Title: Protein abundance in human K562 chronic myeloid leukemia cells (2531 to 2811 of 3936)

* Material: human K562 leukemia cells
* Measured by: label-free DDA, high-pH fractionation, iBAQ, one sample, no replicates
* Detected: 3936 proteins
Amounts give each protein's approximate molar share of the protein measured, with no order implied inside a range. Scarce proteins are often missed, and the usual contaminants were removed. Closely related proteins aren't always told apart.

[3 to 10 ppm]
* ABHD10 (Palmitoyl-protein thioesterase ABHD10, mitochondrial)
* ACO1 (Cytoplasmic aconitate hydratase)
* ACTR8 (Actin-related protein 8)
* AGL (Glycogen debranching enzyme)
* AKT2 (RAC-beta serine/threonine-protein kinase)
* AP1M1 (AP-1 complex subunit mu-1)
* APLP2 (Amyloid beta precursor like protein 2)
* APOBEC3C/APOBEC3F/APOBEC3D (DNA dC->dU-editing enzyme APOBEC-3C)
* ARFGAP3 (ADP-ribosylation factor GTPase-activating protein 3)
* ARID4B (AT-rich interactive domain-containing protein 4B)
* ARMH3 (Armadillo-like helical domain-containing protein 3)
* ASMTL (Probable bifunctional dTTP/UTP pyrophosphatase/methyltransferase protein)
* ATF6B (Cyclic AMP-dependent transcription factor ATF-6 beta)
* ATF7IP (Activating transcription factor 7-interacting protein 1)
* ATP2B1 (Plasma membrane calcium-transporting ATPase 1)
* BOLA1 (BolA-like protein 1)
* BRD8 (Bromodomain-containing protein 8)
* BSDC1 (BSD domain-containing protein 1)
* BTAF1 (TATA-binding protein-associated factor 172)
* BUB1B (Mitotic checkpoint serine/threonine-protein kinase BUB1 beta)
* CACTIN (Splicing factor Cactin)
* CAPZA2 (F-actin-capping protein subunit alpha-2)
* CBX5 (Chromobox protein homolog 5)
* CC2D1A (Coiled-coil and C2 domain-containing protein 1A)
* CCDC22 (Coiled-coil domain-containing protein 22)
* CCDC88B (Coiled-coil domain-containing protein 88B)
* CCDC97 (Coiled-coil domain-containing protein 97)
* CDC16 (Cell division cycle protein 16 homolog)
* CENPF (Centromere protein F)
* CEP43 (Centrosomal protein 43)
* CHAF1B (Chromatin assembly factor 1 subunit B)
* CHMP7 (Charged multivesicular body protein 7)
* CHUK (Inhibitor of nuclear factor kappa-B kinase subunit alpha)
* CIAO3 (Cytosolic iron-sulfur assembly component 3)
* CLCC1 (Chloride channel CLIC-like protein 1)
* CLPTM1L (Lipid scramblase CLPTM1L)
* CMIP (C-Maf-inducing protein)
* CNOT6L (CCR4-NOT transcription complex subunit 6-like)
* COA7 (Cytochrome c oxidase assembly factor 7)
* COG2 (Conserved oligomeric Golgi complex subunit 2)
* COQ5 (2-methoxy-6-polyprenyl-1,4-benzoquinol methylase, mitochondrial)
* COQ9 (Ubiquinone biosynthesis protein COQ9, mitochondrial)
* CPD (Carboxypeptidase D)
* CPSF3 (Cleavage and polyadenylation specificity factor subunit 3)
* CRAT (Carnitine O-acetyltransferase)
* CRNKL1 (Crooked neck-like protein 1)
* CTNNA1 (Catenin alpha-1)
* CTNNBL1 (Beta-catenin-like protein 1)
* CTSA (Lysosomal protective protein)
* CWC27 (Spliceosome-associated protein CWC27 homolog)
* DAXX (Death domain-associated protein 6)
* DCP1A (mRNA-decapping enzyme 1A)
* DDX10 (Probable ATP-dependent RNA helicase DDX10)
* DDX23 (Probable ATP-dependent RNA helicase DDX23)
* DERPC (Decreased expression in renal and prostate cancer protein)
* DGCR6L (Protein DGCR6L)
* DIDO1 (Death-inducer obliterator 1)
* DLG1 (Disks large homolog 1)
* DPP7 (Dipeptidyl peptidase 2)
* DYRK1A (Dual specificity tyrosine-phosphorylation-regulated kinase 1A)
* EEF1AKMT4/EEF1AKMT4-ECE2 (EEF1A lysine methyltransferase 4)
* EFL1 (Elongation factor-like GTPase 1)
* EFR3A (Protein EFR3 homolog A)
* ELL (RNA polymerase II elongation factor ELL)
* ELP2 (Elongator complex protein 2)
* ELP4 (Elongator complex protein 4)
* EML3 (Echinoderm microtubule-associated protein-like 3)
* ERCC3 (General transcription and DNA repair factor IIH helicase/translocase subunit XPB)
* ERGIC2 (Endoplasmic reticulum-Golgi intermediate compartment protein 2)
* ETFDH (Electron transfer flavoprotein-ubiquinone oxidoreductase, mitochondrial)
* EXOC3 (Exocyst complex component 3)
* EXOSC1 (Exosome complex component CSL4)
* FAM234A (Protein FAM234A)
* FARS2 (Phenylalanine--tRNA ligase, mitochondrial)
* FBXO30 (F-box only protein 30)
* FBXW11 (F-box/WD repeat-containing protein 11)
* FYB1 (FYN-binding protein 1)
* GALNT5 (Polypeptide N-acetylgalactosaminyltransferase 5)
* GBF1 (Golgi-specific brefeldin A-resistance guanine nucleotide exchange factor 1)
* GCC1 (GRIP and coiled-coil domain-containing protein 1)
* GDE1 (Glycerophosphodiester phosphodiesterase 1)
* GINS4 (DNA replication complex GINS protein SLD5)
* GLYR1 (Cytokine-like nuclear factor N-PAC)
* GMDS (GDP-mannose 4,6 dehydratase)
* GOLGA3 (Golgin subfamily A member 3)
* GPD1L (Glycerol-3-phosphate dehydrogenase 1-like protein)
* GPKOW (G-patch domain and KOW motifs-containing protein)
* GTF2F2 (General transcription factor IIF subunit 2)
* GTF3C1 (General transcription factor 3C polypeptide 1)
* HAGH (Hydroxyacylglutathione hydrolase, mitochondrial)
* HDAC3 (Histone deacetylase 3)
* HELLS (Lymphoid-specific helicase)
* HMG20B (SWI/SNF-related matrix-associated actin-dependent regulator of chromatin subfamily E member 1-related)
* HOOK3 (Protein Hook homolog 3)
* HSD17B12 (Very-long-chain 3-oxoacyl-CoA reductase)
* HSH2D (Hematopoietic SH2 domain-containing protein)
* IFITM1 (Interferon-induced transmembrane protein 1)
* IFRD1 (Interferon-related developmental regulator 1)
* IKZF1 (DNA-binding protein Ikaros)
* ILK (Scaffold protein ILK)
* INTS1 (Integrator complex subunit 1)
* INTS4 (Integrator complex subunit 4)
* INTS5 (Integrator complex subunit 5)
* IQGAP2 (Ras GTPase-activating-like protein IQGAP2)
* IRF2BPL (Probable E3 ubiquitin-protein ligase IRF2BPL)
* IVNS1ABP (Influenza virus NS1A-binding protein)
* KAT7 (Histone acetyltransferase KAT7)
* KCMF1 (E3 ubiquitin-protein ligase KCMF1)
* KCNAB2 (Voltage-gated potassium channel subunit beta-2)
* KDM2A (Lysine-specific demethylase 2A)
* KDSR (3-ketodihydrosphingosine reductase)
* KHDC4 (KH homology domain-containing protein 4)
* KIDINS220 (Kinase D-interacting substrate of 220 kDa)
* KIF15 (Kinesin-like protein KIF15)
* KIF20A (Kinesin-like protein KIF20A)
* KNSTRN (Small kinetochore-associated protein)
* KNTC1 (Kinetochore-associated protein 1)
* KRI1 (Protein KRI1 homolog)
* KTN1 (Kinectin)
* L2HGDH (L-2-hydroxyglutarate dehydrogenase, mitochondrial)
* LENG8 (Leukocyte receptor cluster member 8)
* LIMD2 (LIM domain-containing protein 2)
* LRCH4 (Leucine-rich repeat and calponin homology domain-containing protein 4)
* LSG1 (Large subunit GTPase 1 homolog)
* LTN1 (E3 ubiquitin-protein ligase listerin)
* LZTR1 (Leucine-zipper-like transcriptional regulator 1)
* MAN2A2 (Alpha-mannosidase 2x)
* MAPKAP1 (Target of rapamycin complex 2 subunit MAPKAP1)
* METTL14 (N(6)-adenosine-methyltransferase non-catalytic subunit METTL14)
* MKLN1 (Muskelin)
* MLKL (Mixed lineage kinase domain-like protein)
* MORC3 (MORC family CW-type zinc finger protein 3)
* MRPS24 (Small ribosomal subunit protein uS3m)
* MTF2 (Metal-response element-binding transcription factor 2)
* MTG2 (Mitochondrial ribosome-associated GTPase 2)
* MTR (Methionine synthase)
* MVK (Mevalonate kinase)
* NARF (Nuclear prelamin A recognition factor)
* NCBP2AS2 (Protein NCBP2AS2)
* NCDN (Neurochondrin)
* NCKAP1 (Nck-associated protein 1)
* NCR3LG1 (Natural cytotoxicity triggering receptor 3 ligand 1)
* NDE1 (Nuclear distribution protein nudE homolog 1)
* NDRG3 (Protein NDRG3)
* NDUFAF1 (Complex I intermediate-associated protein 30, mitochondrial)
* NDUFB9 (NADH dehydrogenase [ubiquinone] 1 beta subcomplex subunit 9)
* NECAP1 (Adaptin ear-binding coat-associated protein 1)
* NELFCD (Negative elongation factor C/D)
* NFAT5 (Nuclear factor of activated T-cells 5)
* NFKB1 (Nuclear factor NF-kappa-B p105 subunit)
* NGLY1 (N-glycanase 1)
* NHLRC3 (NHL repeat-containing protein 3)
* NIPBL (Nipped-B-like protein)
* NKRF (NF-kappa-B-repressing factor)
* NLN (Neurolysin, mitochondrial)
* NOL9 (Polynucleotide 5'-hydroxyl-kinase NOL9)
* NPLOC4 (Nuclear protein localization protein 4 homolog)
* NPRL3 (GATOR1 complex protein NPRL3)
* OGFR (Opioid growth factor receptor)
* OSBPL3 (Oxysterol-binding protein-related protein 3)
* PAK1IP1 (p21-activated protein kinase-interacting protein 1)
* PANK4 (4'-phosphopantetheine phosphatase)
* PC (Pyruvate carboxylase, mitochondrial)
* PDCD4 (Programmed cell death protein 4)
* PDS5B (Sister chromatid cohesion protein PDS5 homolog B)
* PECAM1 (Platelet endothelial cell adhesion molecule)
* PHF14 (PHD finger protein 14)
* PIK3R1 (Phosphatidylinositol 3-kinase regulatory subunit alpha)
* PIK3R4 (Phosphoinositide 3-kinase regulatory subunit 4)
* PITX1 (Pituitary homeobox 1)
* PLCG1 (1-phosphatidylinositol 4,5-bisphosphate phosphodiesterase gamma-1)
* PLIN2 (Perilipin-2)
* POGLUT2 (Protein O-glucosyltransferase 2)
* POLR1B (DNA-directed RNA polymerase I subunit RPA2)
* POLRMT (DNA-directed RNA polymerase, mitochondrial)
* PPM1H (Protein phosphatase 1H)
* PPP1R12A (Protein phosphatase 1 regulatory subunit 12A)
* PPP2R2D (Serine/threonine-protein phosphatase 2A 55 kDa regulatory subunit B delta isoform)
* PPP3R1 (Calcineurin subunit B type 1)
* PPP6R1 (Serine/threonine-protein phosphatase 6 regulatory subunit 1)
* PRP4K (Serine/threonine-protein kinase PRP4 homolog)
* PRPF18 (Pre-mRNA-splicing factor 18)
* PRPF39 (Pre-mRNA-processing factor 39)
* PSTPIP2 (Proline-serine-threonine phosphatase-interacting protein 2)
* PTK2B (Protein-tyrosine kinase 2-beta)
* PTPN12 (Tyrosine-protein phosphatase non-receptor type 12)
* PYGL (Glycogen phosphorylase, liver form)
* RAB22A (Ras-related protein Rab-22A)
* RAD51C (DNA repair protein RAD51 homolog 3)
* RBM27 (RNA-binding protein 27)
* RBM33 (RNA-binding protein 33)
* RBPJ (Recombining binding protein suppressor of hairless)
* RDH14 (Retinol dehydrogenase 14)
* RNASET2 (Ribonuclease T2)
* RNF14 (E3 ubiquitin-protein ligase RNF14)
* RNF20 (E3 ubiquitin-protein ligase BRE1A)
* RP2 (Protein XRP2)
* RPAP1 (RNA polymerase II-associated protein 1)
* RPGR (X-linked retinitis pigmentosa GTPase regulator)
* RPS6KA3 (Ribosomal protein S6 kinase alpha-3)
* SAMD1 (Sterile alpha motif domain-containing protein 1)
* SATB1 (DNA-binding protein SATB1)
* SEC23A (Protein transport protein Sec23A)
* SEPHS2 (Selenide, water dikinase 2)
* SGO1 (Shugoshin 1)
* SIK3 (Serine/threonine-protein kinase SIK3)
* SIRT6 (NAD-dependent protein deacylase sirtuin-6)
* SKP2 (S-phase kinase-associated protein 2)
* SLC25A15 (Mitochondrial ornithine transporter 1)
* SLC25A36/SLC25A33 (Solute carrier family 25 member 36)
* SMAD5/SMAD1 (Mothers against decapentaplegic homolog 5)
* SMC6 (Structural maintenance of chromosomes protein 6)
* SMCHD1 (Structural maintenance of chromosomes flexible hinge domain-containing protein 1)
* SMG8 (Nonsense-mediated mRNA decay factor SMG8)
* SMYD2 (N-lysine methyltransferase SMYD2)
* SNX4 (Sorting nexin-4)
* SPAG5 (Sperm-associated antigen 5)
* SPAG9 (C-Jun-amino-terminal kinase-interacting protein 4)
* SPART (Spartin)
* SPG21 (Maspardin)
* SRFBP1 (Serum response factor-binding protein 1)
* ST6GAL1 (Beta-galactoside alpha-2,6-sialyltransferase 1)
* STAR (Steroidogenic acute regulatory protein, mitochondrial)
* STARD3 (StAR-related lipid transfer protein 3)
* STK38 (Serine/threonine-protein kinase 38)
* STRN4 (Striatin-4)
* SUZ12 (Polycomb protein SUZ12)
* SYNJ2 (Synaptojanin-2)
* TACO1 (Translational activator of cytochrome c oxidase 1)
* TBC1D15 (TBC1 domain family member 15)
* TBCC (Tubulin-specific chaperone C)
* TBK1 (Serine/threonine-protein kinase TBK1)
* TESC (Calcineurin B homologous protein 3)
* TEX10 (Testis-expressed protein 10)
* TEX264 (Testis-expressed protein 264)
* THADA (tRNA (32-2'-O)-methyltransferase regulator THADA)
* TIMM44 (Mitochondrial import inner membrane translocase subunit TIM44)
* TLE4/TLE1 (Transducin-like enhancer protein 4)
* TNIK (TRAF2 and NCK-interacting protein kinase)
* TOLLIP (Toll-interacting protein)
* TOR1A (Torsin-1A)
* TOR1AIP2 (Torsin-1A-interacting protein 2)
* TP53BP2 (Apoptosis-stimulating of p53 protein 2)
* TPMT (Thiopurine S-methyltransferase)
* TRIM56 (E3 ubiquitin-protein ligase TRIM56)
* TRNT1 (CCA tRNA nucleotidyltransferase 1, mitochondrial)
* TST (Thiosulfate sulfurtransferase)
* TTC38 (Tetratricopeptide repeat protein 38)
* TTI1 (TELO2-interacting protein 1 homolog)
* UBE2Q1 (Ubiquitin-conjugating enzyme E2 Q1)
* UPF2 (Regulator of nonsense transcripts 2)
* USF2/USF1 (Upstream stimulatory factor 2)
* USP11 (Ubiquitin carboxyl-terminal hydrolase 11)
* USP25 (Ubiquitin carboxyl-terminal hydrolase 25)
* USP42 (Ubiquitin carboxyl-terminal hydrolase 42)
* VPS36 (Vacuolar protein-sorting-associated protein 36)
* VPS50 (Syndetin)
* VPS51 (Vacuolar protein sorting-associated protein 51 homolog)
* VPS52 (Vacuolar protein sorting-associated protein 52 homolog)
* VPS72 (Vacuolar protein sorting-associated protein 72 homolog)
* VRK1 (Serine/threonine-protein kinase VRK1)
* WASHC1/WASH2P/WASH3P (WASH complex subunit 1)
* WASHC2C (WASH complex subunit 2C)
* WDCP (WD repeat and coiled-coil-containing protein)
* WDR36 (WD repeat-containing protein 36)
* WDR45B (WD repeat domain phosphoinositide-interacting protein 3)
* WDR55 (WD repeat-containing protein 55)
* WDR73 (Integrator complex assembly factor WDR73)
* XPO6 (Exportin-6)
* YOD1 (Ubiquitin thioesterase OTU1)
* ZBTB9 (Zinc finger and BTB domain-containing protein 9)
* ZC3H7B (Zinc finger CCCH domain-containing protein 7B)
* ZCCHC3 (Zinc finger CCHC domain-containing protein 3)
* ZMYM3 (Zinc finger MYM-type protein 3)
* ZNF121 (Zinc finger protein 121)
* ZNF526 (Zinc finger protein 526)
* ZNF622 (Cytoplasmic 60S subunit biogenesis factor ZNF622)
* ZNF687 (Zinc finger protein 687)
* ZNF787 (Zinc finger protein 787)
* ZNHIT6 (Box C/D snoRNA protein 1)
* ZWINT (Outer kinetochore KNL1 complex subunit ZWINT)